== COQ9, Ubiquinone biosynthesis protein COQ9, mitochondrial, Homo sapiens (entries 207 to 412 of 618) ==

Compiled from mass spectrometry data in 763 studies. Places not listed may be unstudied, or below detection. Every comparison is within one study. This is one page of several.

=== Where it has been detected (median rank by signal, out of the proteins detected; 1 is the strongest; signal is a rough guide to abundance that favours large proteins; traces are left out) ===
N/TERT-1 keratinocytes	#2800 of 6900 (1 study)
Huh7 cells (Homo sapiens with Severe acute respiratory syndrome coronavirus 2)	#3000 of 7600 (1 study)
Capan-2 cells	#2400 of 4900 (1 study)
sensorimotor cortex	#1900 of 3200 (1 study)
myospheres	#1700 of 2500 (1 study)
exocrine pancreas parenchyma	#2600 of 5900 (1 study)
NLF cells	#2000 of 3600 (1 study)
KM12L4a cells	#2600 of 5600 (1 study)
pancreatic tumor epithelium	#1900 of 3200 (1 study)
substantia nigra	#2400 of 5000 (2 studies, 1900 to 3000)
A549-ACE2 cells (Homo sapiens with Severe acute respiratory syndrome coronavirus 2)	#2600 of 5700 (3 studies, 1500 to 3000)
parietal cortex	#2100 of 3700 (1 study)
iPSC-derived midbrain dopaminergic neurons	#2900 of 6800 (2 studies, 2200 to 3500)
CD34+ hematopoietic stem/progenitor cells	#2900 of 7000 (1 study)
HEL cells	#2600 of 5500 (1 study)
Caco-2 cells	#2400 of 4900 (6 studies, 1200 to 4100)
SK-N-SH cells	#2000 of 3300 (1 study)
THP-1 macrophages	#2600 of 5500 (5 studies, 1400 to 3500)
skull	#2500 of 5100 (1 study)
PeTa cells	#2100 of 3700 (1 study)
THP-1 cells (Homo sapiens with Mycobacterium marinum)	#1900 of 3100 (1 study)
Hs 766T cells	#1800 of 2700 (1 study)
olfactory bulb	#1800 of 2700 (1 study)
A549-ACE2 cells	#2700 of 5700 (3 studies, 1700 to 3000)
peripheral blood mononuclear cells	#2800 of 6100 (4 studies, 1900 to 3900)
monocytes	#2200 of 3900 (1 study)
OECM-1 cells	#2900 of 6700 (1 study)
high-grade glioma	#2400 of 4600 (1 study)
iris	#1900 of 2800 (1 study)
OCI-AML5 cells	#2700 of 5900 (1 study)
MV4-11 cells	#2900 of 6700 (5 studies, 2100 to 3600)
JSQ-3 cells	#2000 of 3300 (1 study)
pancreatic duct-like organoids	#2600 of 5200 (2 studies, 2400 to 2700)
HEK293 cells	#3000 of 7100 (26 studies, middle half 2100 to 4000)
RD cells	#3100 of 7700 (2 studies, 2200 to 4000)
telencephalic organoids	#2700 of 5900 (1 study)
HaCaT cells	#2700 of 5800 (5 studies, 1200 to 3200)
CHME3 cells	#2200 of 3800 (1 study)
Kasumi-1 cells	#2500 of 5000 (2 studies, 2400 to 2700)
vertebra	#2700 of 5700 (1 study)
SK-N-BE(2) cells (Homo sapiens with Human alphaherpesvirus 3)	#2700 of 5600 (1 study)
KM12 cells	#2700 of 5500 (2 studies, 2100 to 3300)
middle temporal gyrus	#2100 of 3200 (1 study)
brainstem	#2300 of 4000 (1 study)
SK-MEL-2 cells	#3200 of 8000 (1 study)
SK-MEL-28 cells	#3800 of 11000 (1 study)
bronchial epithelial cells	#2200 of 3700 (1 study)
glioblastoma cells	#3100 of 7200 (3 studies, 2800 to 4900)
cortical organoids	#2600 of 4900 (3 studies, 2200 to 4100)
SCC-25 cells	#2100 of 3300 (1 study)
OE19 cells	#2100 of 3200 (1 study)
T-REx-293 cells	#3500 of 8900 (1 study)
SW48 cells	#2100 of 3400 (1 study)
induced neurons	#3200 of 7600 (3 studies, 3100 to 6000)
neutrophils	#2300 of 3900 (2 studies, 2000 to 2700)
EOL-1 cells	#2800 of 5900 (1 study)
BT-474 cells	#2900 of 6100 (3 studies, 1900 to 3200)
lung	#3200 of 7300 (4 studies, 1900 to 4500)
NB1 cells	#3400 of 8300 (2 studies, 3200 to 3600)
A549 cells (Homo sapiens with Severe acute respiratory syndrome coronavirus 2)	#2500 of 4500 (3 studies, 1900 to 3100)
MCF-7 cells	#3200 of 7200 (15 studies, middle half 2500 to 3600)
GP2d cells	#3000 of 6200 (1 study)
PEO1 cells	#3000 of 6300 (1 study)
U251 cells	#2800 of 5400 (3 studies, 1900 to 4500)
DAOY cells	#3200 of 7000 (1 study)
1321N1 cells	#3900 of 11000 (1 study)
SKM-1 cells	#2900 of 6000 (1 study)
cancer cell lines	#3200 of 6900 (2 studies, 2800 to 3500)
A2780 cells	#2600 of 4800 (2 studies, 1500 to 3800)
SUM159PT cells	#2800 of 5600 (3 studies, 2700 to 3800)
pericytes (Homo sapiens with Human immunodeficiency virus 1 with Severe acute respiratory syndrome coronavirus 2)	#3100 of 6500 (1 study)
SK-N-SH cells (Homo sapiens with Japanese encephalitis virus)	#2100 of 3200 (1 study)
THP-1 macrophages (Homo sapiens with Vaccinia virus)	#3200 of 7200 (1 study)
SU.86.86 cells	#3400 of 7900 (1 study)
memory T cells	#2800 of 5500 (1 study)
DLD-1 cells	#3100 of 6800 (4 studies, 2500 to 3300)
KG-1 cells	#3000 of 6000 (1 study)
pancreatic islets	#2600 of 4700 (3 studies, 2100 to 3000)
SK-OV-3 cells	#2400 of 3900 (1 study)
esophagus	#3000 of 5900 (2 studies, 2000 to 3900)
U2OS cells	#2800 of 5400 (13 studies, middle half 2300 to 3400)
mature monocyte-derived dendritic cells (Homo sapiens with human herpesvirus 2)	#2400 of 3800 (1 study)
pericytes (Homo sapiens with Severe acute respiratory syndrome coronavirus 2)	#3100 of 6500 (1 study)
HSC-6 cells	#2200 of 3200 (1 study)
HK-2 cells	#2600 of 4600 (2 studies, 2400 to 2800)
Ewing sarcoma cells	#3300 of 7300 (1 study)
MOLM-13 cells	#3000 of 5800 (3 studies, 2600 to 3500)
A549 cells	#3100 of 6500 (20 studies, middle half 2500 to 3700)
iPSC-derived dopaminergic neurons	#3600 of 8800 (1 study)
iPSC-derived retinal pigment epithelium	#3400 of 7600 (1 study)
cultured breast cell line	#3300 of 6900 (1 study)
SCaBER cells	#2900 of 5400 (1 study)
HCT116 cells	#3100 of 6100 (20 studies, middle half 2600 to 4000)
RPMI-8226 cells	#3100 of 6200 (2 studies, 1800 to 4300)
U-87 MG cells	#3500 of 7900 (2 studies, 2500 to 4400)
BxPC-3 cells	#2300 of 3400 (2 studies)
skin	#2600 of 4300 (2 studies, 2300 to 2900)
ML-2 cells	#3000 of 5800 (1 study)
LNCaP AI cells	#3200 of 6700 (1 study)
medulloblastoma tumor	#3600 of 8300 (1 study)
monocyte-derived mature dendritic cells (Homo sapiens with Human alphaherpesvirus 2)	#2500 of 3900 (1 study)
neural progenitor cells	#3000 of 5700 (3 studies, 620 to 3100)
SET-2 cells	#3000 of 5900 (1 study)
OVCAR-3 cells	#3700 of 8700 (2 studies, 2100 to 5200)
KMS-34 cells	#2700 of 4700 (1 study)
mature monocyte-derived dendritic cells (Homo sapiens with human herpesvirus 1)	#2400 of 3800 (1 study)
PSN1 cells	#3800 of 8900 (1 study)
SIG-M5 cells	#3000 of 5800 (1 study)
A549 cells (Homo sapiens with Influenza B virus)	#2900 of 5300 (1 study)
AGS cells	#2900 of 5200 (2 studies, 2700 to 3100)
HPAF-II cells	#2800 of 4900 (1 study)
SW480 cells	#3500 of 7400 (6 studies, 3000 to 5200)
astrocytes (Homo sapiens with Severe acute respiratory syndrome coronavirus 2)	#3000 of 5600 (1 study)
KG-1a cells	#3100 of 6000 (1 study)
JJN-3 cells	#3700 of 8400 (1 study)
mature monocyte-derived dendritic cells	#2500 of 3800 (1 study)
CD4+ CAR-T cells	#2900 of 5100 (1 study)
NCI-H1975 cells	#3600 of 7900 (1 study)
stratum corneum	#2400 of 3500 (1 study)
OV81.2 cells	#3400 of 7200 (1 study)
HUVEC-CS cells	#3100 of 5900 (1 study)
pancreatic neuroendocrine neoplasm	#3400 of 7000 (1 study)
blastocyst	#3100 of 5800 (1 study)
nasal epithelium ALI culture (Homo sapiens with Severe acute respiratory syndrome coronavirus 2)	#2700 of 4300 (1 study)
cerebral organoids	#3200 of 6100 (3 studies, 3000 to 3900)
nasal epithelium ALI culture	#2700 of 4300 (1 study)
hCMEC/D3 cells	#3000 of 5500 (2 studies, 1500 to 4500)
kidney organoids	#2700 of 4200 (1 study)
HPAC cells	#3200 of 6100 (1 study)
HEK293T cells	#3200 of 6000 (24 studies, middle half 2500 to 3900)
bronchoalveolar lavage fluid	#2800 of 4600 (1 study)
A-498 cells	#3500 of 7400 (1 study)
AsPC-1 cells	#3400 of 6700 (1 study)
astrocytes (Homo sapiens with Human immunodeficiency virus 1 with Severe acute respiratory syndrome coronavirus 2)	#3100 of 5600 (1 study)
pluripotent stem cells	#3100 of 5600 (1 study)
HaCaT cells (Homo sapiens with Human alphaherpesvirus 1)	#3100 of 5800 (1 study)
GSC456 glioblastoma stem cells	#3500 of 7000 (1 study)
fibroblasts	#3200 of 6100 (2 studies, 1300 to 5200)
urothelial tumor cells	#2500 of 3700 (1 study)
monocyte-derived mature dendritic cells (Homo sapiens with Human alphaherpesvirus 1)	#2600 of 3900 (1 study)
MDA-MB-231 cells	#3500 of 7000 (7 studies, 1600 to 6000)
SW480 and SW620 cells	#2500 of 3700 (1 study)
breast tumor	#3100 of 5700 (2 studies, 2700 to 3600)
A549 cells (Homo sapiens with Simian adenovirus Y25 with Severe acute respiratory syndrome coronavirus 2)	#3300 of 6400 (1 study)
K562 cells	#3500 of 6900 (12 studies, middle half 3000 to 4300)
NB4 cells	#3200 of 6000 (1 study)
EA.hy926 cells	#3700 of 7900 (2 studies, 2900 to 4500)
SKOV3-IP1 cells	#3300 of 6300 (1 study)
monocyte-derived mature dendritic cells	#2600 of 3900 (1 study)
SD-1 cells	#3200 of 5700 (1 study)
WaGa cells (Homo sapiens with Merkel cell polyomavirus)	#2700 of 4200 (1 study)
WM239A cells	#3600 of 7200 (1 study)
brain endothelial cells	#3900 of 8500 (1 study)
ARPE-19 cells	#3900 of 8300 (1 study)
143B cells	#2900 of 4500 (1 study)
SK-MEL-147 cells	#3800 of 8000 (1 study)
BLM cells	#3800 of 7700 (1 study)
kidney endothelial cells	#3900 of 8500 (1 study)
naive T cells	#3100 of 5400 (1 study)
temporal lobe	#2600 of 3800 (1 study)
C-28/I2 cells	#2700 of 3800 (1 study)
KBM-7 cells	#3700 of 7500 (1 study)
iPSC-derived neuronal cells	#3800 of 7600 (1 study)
LUHMES cells	#3000 of 4700 (2 studies, 2400 to 3500)
cultured cancer cells	#3900 of 8300 (1 study)
pancreatic tumor	#3900 of 8200 (2 studies, 2900 to 4900)
SK-MEL-239 cells	#3000 of 4700 (1 study)
LP-1 cells	#3900 of 8100 (1 study)
HAP1 cells	#3700 of 7000 (8 studies, middle half 3400 to 4100)
THP-1 cells	#3400 of 6100 (8 studies, middle half 2900 to 3500)
aortic endothelial cells	#4100 of 8600 (1 study)
liver endothelial cells	#4000 of 8400 (1 study)
testis	#3300 of 5700 (1 study)
lung endothelial cells	#4000 of 8500 (1 study)
glioma stem cells	#4000 of 8500 (2 studies, 3800 to 4300)
mesangial cells	#3600 of 6800 (1 study)
HEL92.1.7 cells	#3400 of 5800 (1 study)
MDA-MB-231-LM2 cells	#3300 of 5600 (1 study)
double-positive cells	#3400 of 5800 (1 study)
NCI-H2030 cells	#3300 of 5600 (2 studies)
pericytes	#3600 of 6500 (1 study)
MEL202 R625G-DEG cells	#4000 of 7900 (1 study)
PL-21 cells	#3400 of 5700 (1 study)
osteosarcoma cells	#3800 of 7100 (1 study)
SNU-C5 cells (Homo sapiens with Escherichia coli)	#4300 of 9100 (1 study)
THP-1 cells (Homo sapiens with Semliki Forest virus)	#3100 of 4900 (1 study)
HEK293 Flp-In cells	#4100 of 8400 (1 study)
tonsil	#3200 of 5000 (1 study)
HUVEC	#4100 of 8500 (3 studies, 3600 to 4700)
HT-29 cells	#4100 of 8300 (4 studies, 3600 to 5000)
neurons	#3400 of 5800 (1 study)
GAMG cells	#3900 of 7400 (1 study)
A375 cells	#3400 of 5800 (7 studies, 3000 to 4800)
cardiac endothelial cells	#4100 of 8400 (1 study)
Flp-In 293 cells	#4000 of 7700 (1 study)
Hep3B2.1-7 cells	#3700 of 6600 (1 study)
U-937 cells	#3500 of 5800 (5 studies, 2300 to 4000)
BT-549 cells	#3900 of 7200 (2 studies, 2800 to 4900)
MOLT-4 cells	#3600 of 6100 (1 study)
hESC-derived organoids	#3900 of 7200 (1 study)
tumor	#3600 of 6200 (1 study)
SNU-C5 cells	#4100 of 8000 (1 study)
OCI-Ly1 cells	#4100 of 7900 (1 study)
embryoid bodies	#4500 of 9500 (1 study)
RC-K8 cells	#4100 of 7800 (1 study)
OVCAR-8 cells	#3700 of 6300 (2 studies, 3300 to 4100)